# Homo sapiens NDUFA13, NADH dehydrogenase [ubiquinone] 1 alpha subcomplex subunit 13 (entries 1 to 256 of 1027)

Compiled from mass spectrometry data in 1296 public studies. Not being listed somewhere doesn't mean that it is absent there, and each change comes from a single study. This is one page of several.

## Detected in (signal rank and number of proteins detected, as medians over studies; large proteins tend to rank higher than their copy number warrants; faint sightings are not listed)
  NCI-H660 cells — no. 120 of 9500 (1 study)
  jejunal mucosa — no. 140 of 6400 (1 study)
  patient-derived tumoroids — no. 160 of 6600 (1 study)
  OV231 cells — no. 170 of 7200 (1 study)
  jejunal enterocytes — no. 170 of 6200 (1 study)
  interventricular septum — no. 170 of 5400 (1 study)
  skin tumor — no. 190 of 6500 (1 study)
  Purkinje cells — no. 140 of 3400 (1 study)
  jejunal enteroids — no. 200 of 6700 (1 study)
  right ventricle myocardium — no. 130 of 2600 (1 study)
  left ventricle myocardium — no. 140 of 2700 (3 studies, 130 to 140)
  temporal cortex — no. 190 of 4800 (2 studies, 140 to 240)
  left ventricle — no. 200 of 5000 (5 studies, 74 to 390)
  lens — no. 94 of 880 (2 studies, 85 to 100)
  brain parenchyma — no. 83 of 570 (1 study)
  occipital artery — no. 230 of 4200 (1 study)
  colon goblet cells — no. 310 of 6800 (1 study)
  heart — no. 190 of 2400 (6 studies, 120 to 500)
  prostate cancer organoids — no. 350 of 7100 (1 study)
  sensorimotor cortex — no. 240 of 3200 (1 study)
  temporal artery — no. 280 of 4200 (1 study)
  heart left ventricle — no. 240 of 3100 (5 studies, 130 to 590)
  PEO1 cells — no. 360 of 6300 (1 study)
  myocardium — no. 250 of 2800 (1 study)
  CA1 region of hippocampus — no. 340 of 5300 (1 study)
  soleus muscle — no. 320 of 4700 (2 studies, 280 to 370)
  cardiac organoids — no. 340 of 5200 (2 studies, 260 to 430)
  brain capillary — no. 96 of 390 (1 study)
  type 1 skeletal muscle fibers — no. 220 of 1900 (1 study)
  type 2 skeletal muscle fibers — no. 220 of 1900 (1 study)
  middle temporal gyrus — no. 290 of 3200 (1 study)
  aortic smooth muscle cells — no. 380 of 5300 (1 study)
  QBI-293 cells — no. 440 of 7000 (1 study)
  right atrial appendage — no. 340 of 3900 (1 study)
  BE(2)-C cells — no. 410 of 5400 (2 studies, 180 to 630)
  transplanted colon organoids — no. 380 of 4700 (1 study)
  HMy2.C1R cells — no. 510 of 7700 (1 study)
  small intestine epithelium — no. 170 of 890 (1 study)
  cerebral cortex — no. 450 of 5500 (5 studies, 170 to 1700)
  skeletal muscle fibers — no. 290 of 2200 (7 studies, 180 to 790)
  perirhinal cortex — no. 430 of 4900 (1 study)
  entorhinal cortex — no. 440 of 4800 (1 study)
  intestinal organoid monolayers (Homo sapiens with microbial community) — no. 510 of 6300 (1 study)
  cardiac microtissue — no. 370 of 3300 (1 study)
  U-87 MG cells — no. 560 of 7400 (3 studies, 390 to 1800)
  adrenal gland — no. 520 of 6300 (3 studies, 200 to 1300)
  right atrium — no. 480 of 5200 (2 studies, 450 to 510)
  muscle-tendon tissue — no. 360 of 3000 (1 study)
  brain — no. 460 of 4700 (5 studies, 110 to 910)
  left atrium — no. 490 of 5300 (1 study)
  amygdala — no. 280 of 1700 (1 study)
  prostate tumor orthograft (Homo sapiens with Mus musculus) — no. 380 of 3000 (1 study)
  PSN1 cells — no. 670 of 8900 (1 study)
  medulloblastoma tumor — no. 650 of 8300 (1 study)
  leukemic stem/progenitor cells — no. 640 of 7800 (1 study)
  rectal cancer — no. 460 of 4000 (1 study)
  mobilized peripheral blood CD34+ cells — no. 680 of 8300 (1 study)
  prefrontal cortex — no. 530 of 5000 (2 studies, 300 to 750)
  left atrial appendage — no. 360 of 2200 (1 study)
  induced regulatory T cells — no. 450 of 3500 (1 study)
  hippocampal graft (Homo sapiens with Mus musculus) — no. 670 of 7600 (1 study)
  iPSC-derived endothelial cells — no. 640 of 6700 (1 study)
  OV81.2 cells — no. 670 of 7200 (1 study)
  skeletal muscle — no. 370 of 2100 (17 studies, middle half 260 to 440)
  kidney tubules — no. 570 of 5000 (1 study)
  BT40 cells — no. 560 of 4600 (1 study)
  A375R cells — no. 630 of 5600 (1 study)
  exocrine pancreas — no. 650 of 5800 (2 studies, 410 to 880)
  glioblastoma primary cells — no. 480 of 3200 (1 study)
  PeTa cells — no. 520 of 3700 (1 study)
  H4 cells — no. 620 of 5100 (1 study)
  skin organoid epidermis — no. 750 of 7100 (1 study)
  iPSC-derived cardiomyocytes — no. 610 of 4600 (8 studies, middle half 490 to 920)
  primary hepatocytes — no. 630 of 4900 (3 studies, 620 to 630)
  parietal cortex — no. 560 of 3700 (1 study)
  HSC-6 cells — no. 520 of 3200 (1 study)
  bile duct — no. 620 of 4600 (1 study)
  dentate gyrus — no. 640 of 4900 (1 study)
  kidney tubulointerstitium — no. 760 of 6800 (1 study)
  MEG-01 cells — no. 790 of 7300 (2 studies, 640 to 940)
  occipital cortex — no. 570 of 3800 (1 study)
  duodenum — no. 340 of 1300 (2 studies, 310 to 380)
  cultured adipocytes — no. 730 of 6000 (1 study)
  trigeminal ganglion — no. 460 of 2300 (1 study)
  SK-N-BE(2)-C cells — no. 650 of 4700 (1 study)
  NUGC-4 cells — no. 460 of 2300 (1 study)
  HEK293T cells (Homo sapiens with Severe acute respiratory syndrome coronavirus 2) — no. 700 of 5200 (1 study)
  limbal epithelial stem cells — no. 620 of 4100 (1 study)
  kidney cortex — no. 660 of 4600 (2 studies, 560 to 760)
  CD4+ CAR-T cells — no. 690 of 5100 (1 study)
  activated CD4+ T cells — no. 570 of 3400 (1 study)
  induced hepatocytes — no. 750 of 5900 (1 study)
  skull bone marrow — no. 650 of 4300 (1 study)
  temporal lobe — no. 610 of 3800 (1 study)
  medulloblastoma — no. 870 of 7700 (2 studies, 620 to 1100)
  anterior lens capsule — no. 740 of 5500 (1 study)
  RD cells — no. 900 of 7700 (2 studies, 880 to 920)
  SW1463 cells — no. 950 of 8600 (1 study)
  frontal cortex — no. 620 of 3700 (5 studies, 350 to 2100)
  intestine — no. 530 of 2600 (1 study)
  OVCAR-3 cells — no. 900 of 7300 (3 studies, 380 to 1400)
  skull — no. 690 of 4200 (2 studies, 600 to 770)
  Merkel cell carcinoma xenograft tumor (Homo sapiens with Mus musculus) — no. 1100 of 11000 (1 study)
  KM12C cells — no. 880 of 6800 (1 study)
  microglia — no. 910 of 7200 (1 study)
  VCaP cells — no. 850 of 6300 (2 studies, 420 to 1300)
  colon organoids — no. 800 of 5400 (2 studies, 460 to 1100)
  HEK293 Flp-In cells — no. 1000 of 8400 (1 study)
  cortical plate — no. 550 of 2600 (1 study)
  CD4+ T cells — no. 960 of 7700 (2 studies, 780 to 1100)
  substantia nigra — no. 760 of 4800 (3 studies, 90 to 810)
  LS180 cells — no. 1100 of 11000 (1 study)
  MNT-1 cells — no. 840 of 5800 (2 studies, 530 to 1100)
  lung microvascular endothelial cells — no. 750 of 4600 (1 study)
  MelJuSo cells — no. 790 of 5000 (2 studies, 500 to 1100)
  EBC-1 cells — no. 940 of 7100 (1 study)
  cerebellum — no. 680 of 3700 (5 studies, 290 to 1300)
  teratoma — no. 650 of 3400 (1 study)
  pelvis — no. 820 of 5400 (1 study)
  HT-29 cells — no. 1000 of 8300 (4 studies, 480 to 1700)
  cerebral arteries — no. 230 of 430 (1 study)
  CD8+ CAR-T cells — no. 910 of 6400 (1 study)
  liver metastasis — no. 950 of 7000 (1 study)
  peripheral blood AML blasts — no. 850 of 5500 (1 study)
  diffuse intrinsic pontine glioma cells — no. 580 of 2600 (1 study)
  SK-MEL-239 cells — no. 790 of 4700 (1 study)
  gastric tumor tissue immune cells — no. 470 of 1600 (1 study)
  glioma stem cells — no. 980 of 7000 (3 studies, 580 to 4300)
  bone marrow mesenchymal stem cells — no. 630 of 2900 (2 studies, 590 to 670)
  meninges — no. 620 of 2800 (2 studies, 600 to 650)
  LS174T cells — no. 930 of 6000 (1 study)
  hippocampus — no. 780 of 4100 (4 studies, 350 to 1200)
  adrenal medulla — no. 600 of 2400 (1 study)
  craniopharyngioma — no. 730 of 3600 (1 study)
  pelvis bone marrow — no. 900 of 5500 (1 study)
  organotypic epidermis — no. 1000 of 6700 (1 study)
  EGI-1 cells — no. 940 of 5800 (1 study)
  brainstem — no. 790 of 4000 (1 study)
  HepG2 cells — no. 980 of 6200 (19 studies, middle half 840 to 1400)
  trophectoderm-like cells — no. 1200 of 8600 (1 study)
  hepatocytes — no. 750 of 3500 (7 studies, 540 to 1600)
  Huh7 cells — no. 1100 of 7200 (11 studies, middle half 740 to 2200)
  RH36 cells — no. 820 of 4300 (1 study)
  vertebra — no. 950 of 5700 (1 study)
  skeletal muscle myotubes — no. 750 of 3600 (1 study)
  NBL-S cells — no. 790 of 3900 (1 study)
  bone marrow — no. 790 of 3800 (2 studies, 690 to 890)
  AMO-1 cells — no. 930 of 5300 (1 study)
  prostate — no. 880 of 4700 (2 studies, 420 to 1300)
  H1299 cells — no. 1100 of 7300 (3 studies, 660 to 1300)
  articular chondrocytes — no. 1100 of 7200 (1 study)
  hepatocyte-like cells — no. 750 of 3300 (1 study)
  liver sinusoidal endothelial cells — no. 1100 of 6800 (1 study)
  MOLM-13 cells — no. 910 of 4800 (4 studies, 540 to 1500)
  coronary artery endothelial cells — no. 910 of 4700 (3 studies, 760 to 1300)
  head and neck squamous cell carcinoma tumor — no. 1300 of 9200 (1 study)
  NCI-H292 cells — no. 600 of 2000 (1 study)
  SCC-25 cells — no. 760 of 3300 (1 study)
  MKN45 cells — no. 660 of 2400 (1 study)
  kidney — no. 700 of 2700 (10 studies, middle half 480 to 830)
  motor cortex — no. 740 of 3000 (1 study)
  neural stem cells — no. 1200 of 8400 (2 studies, 1000 to 1500)
  CuFi-5 cells — no. 820 of 3700 (1 study)
  glomerulus — no. 700 of 2700 (2 studies, 440 to 970)
  pluripotent stem cells — no. 1000 of 5600 (1 study)
  amniotic fluid cells — no. 710 of 2700 (1 study)
  H441 cells — no. 1200 of 7700 (2 studies, 950 to 1500)
  colorectal adenoma — no. 990 of 5200 (2 studies, 990 to 1000)
  white matter — no. 620 of 2000 (6 studies, 390 to 4000)
  CD8+ T cells — no. 750 of 2900 (1 study)
  vertebra bone marrow — no. 1000 of 5400 (1 study)
  fibroblasts — no. 1100 of 6800 (5 studies, 1000 to 4800)
  SW620 cells — no. 1100 of 6700 (4 studies, 620 to 4400)
  adipocytes — no. 850 of 3700 (2 studies, 700 to 1000)
  iPSC-derived midbrain dopaminergic neurons — no. 1200 of 6800 (2 studies, 850 to 1500)
  induced neurons — no. 1100 of 5900 (5 studies, 340 to 1700)
  SK-MEL-2 cells — no. 1100 of 6600 (1 study)
  oral squamous cell carcinoma — no. 960 of 4600 (1 study)
  subcutaneous adipose tissue — no. 890 of 3900 (3 studies, 530 to 1400)
  breast — no. 1000 of 5000 (2 studies)
  enteroids — no. 1200 of 6300 (1 study)
  ChiPS4 cells — no. 910 of 3900 (1 study)
  A2780 cells — no. 1300 of 7300 (3 studies, 780 to 1500)
  sperm — no. 1000 of 5000 (5 studies, 460 to 2100)
  iPSC-derived dopaminergic neurons — no. 1400 of 8800 (1 study)
  epidermal keratinocytes — no. 860 of 3400 (2 studies, 660 to 1100)
  cholangiocytes — no. 1300 of 7500 (1 study)
  dermis — no. 750 of 2500 (2 studies, 610 to 880)
  patient-derived glioblastoma cells — no. 950 of 4100 (1 study)
  prostate cancer cells — no. 1300 of 7100 (3 studies, 760 to 1400)
  BT12 cells — no. 720 of 2400 (1 study)
  hepatic progenitor cells — no. 870 of 3400 (1 study)
  AML blasts — no. 1100 of 5800 (2 studies, 1100 to 1200)
  LNCaP cells — no. 1100 of 5000 (8 studies, middle half 570 to 1300)
  NCI-H2030 cells — no. 1100 of 5600 (2 studies, 860 to 1400)
  high-grade glioma — no. 900 of 3500 (2 studies, 640 to 1200)
  A549 cells — no. 1200 of 6300 (26 studies, middle half 820 to 2300)
  iPSC-derived macrophages — no. 1000 of 4500 (4 studies, 270 to 2000)
  monocyte-derived macrophages — no. 1100 of 5000 (8 studies, middle half 1000 to 1300)
  HEK293 cells — no. 1200 of 6000 (45 studies, middle half 940 to 1700)
  breast tumor — no. 940 of 3700 (8 studies, middle half 560 to 1000)
  peripheral blood leukemia cells — no. 1200 of 5600 (3 studies, 870 to 1400)
  keratinocytes — no. 990 of 4100 (6 studies, 720 to 2800)
  umbilical vein endothelial cells — no. 1100 of 5400 (5 studies, 800 to 1500)
  premotor cortex — no. 950 of 3700 (1 study)
  meningioma — no. 730 of 2100 (1 study)
  gastric tumor stroma — no. 620 of 1500 (1 study)
  SW480 cells — no. 1300 of 6900 (7 studies, 790 to 4800)
  HCT-15 cells — no. 1200 of 5400 (1 study)
  naive T cells — no. 1200 of 5400 (1 study)
  U251 cells — no. 1200 of 5400 (3 studies, 1200 to 1900)
  hESC-derived organoids — no. 1400 of 7200 (1 study)
  glomeruli — no. 1000 of 3800 (2 studies, 950 to 1100)
  epithelial cells — no. 860 of 2900 (1 study)
  exocrine pancreas parenchyma — no. 800 of 2500 (1 study)
  NB1 cells — no. 1500 of 8300 (2 studies, 1000 to 1900)
  HSMM-C3 cells — no. 1000 of 4100 (1 study)
  KM12SM cells — no. 1300 of 6700 (1 study)
  PC-3 cells — no. 1300 of 6400 (9 studies, middle half 1200 to 1500)
  bronchoalveolar lavage fluid — no. 1100 of 4600 (1 study)
  HepAD38 cells — no. 1100 of 4400 (1 study)
  alveolar type 2 epithelial cells — no. 840 of 2600 (1 study)
  IMR-90 cells — no. 1400 of 7500 (1 study)
  N/TERT-1 keratinocytes — no. 1400 of 6900 (1 study)
  AML cells — no. 1300 of 5800 (4 studies, 630 to 2000)
  DKFZ-BT66 cells — no. 1300 of 5700 (1 study)
  A375 cells — no. 1300 of 6000 (13 studies, middle half 1000 to 2500)
  iPSC-derived cardiomyocyte differentiation culture — no. 1100 of 4400 (1 study)
  iPSC-derived cardiac cells — no. 1400 of 6800 (1 study)
  memory T cells — no. 1200 of 5500 (1 study)
  OVSAHO cells — no. 1200 of 5000 (1 study)
  stem cell-derived cardiomyocyte aggregates — no. 1100 of 4000 (1 study)
  THP-1 cells — no. 1100 of 4600 (18 studies, middle half 970 to 2000)
  SK-HEP-1 cells — no. 1000 of 3600 (1 study)
  esophagus — no. 890 of 2800 (6 studies, 480 to 1700)
  TT cells — no. 1500 of 8100 (1 study)
  dermal fibroblasts — no. 1300 of 5700 (9 studies, middle half 1100 to 1700)
  HMC3 cells — no. 1500 of 8100 (2 studies, 550 to 2500)
  T-REx-293 cells — no. 1400 of 7100 (2 studies, 530 to 2300)
  HAP1 cells — no. 1400 of 7100 (10 studies, middle half 970 to 2000)
  gastric tumor tissue — no. 660 of 1500 (1 study)
  MV4-11 cells — no. 1400 of 6300 (6 studies, 920 to 2100)
  A431 cells — no. 1500 of 7900 (3 studies, 1300 to 1800)
  liver — no. 1200 of 4700 (19 studies, middle half 830 to 1400)
  HL-60 cells — no. 1300 of 5400 (5 studies, 640 to 4000)
  Huh1 cells — no. 1300 of 5900 (2 studies, 1000 to 1600)
  kidney endothelial cells — no. 1600 of 8500 (1 study)
  cultured cancer cells — no. 1600 of 8300 (1 study)
  MDA-MB-415 cells — no. 1100 of 4000 (1 study)
  SK-MEL-28 cells — no. 1400 of 7000 (2 studies, 1200 to 1700)
  neural progenitor cells — no. 1400 of 6500 (4 studies, 1200 to 2700)
  breast lobules — no. 520 of 900 (1 study)
  Flp-In T-REx 293 cells — no. 1600 of 8300 (1 study)
  retina — no. 1100 of 4100 (2 studies, 900 to 1300)
  C3A cells — no. 1000 of 3400 (1 study)
  iPSC-derived microglia — no. 1200 of 4800 (4 studies, 760 to 2500)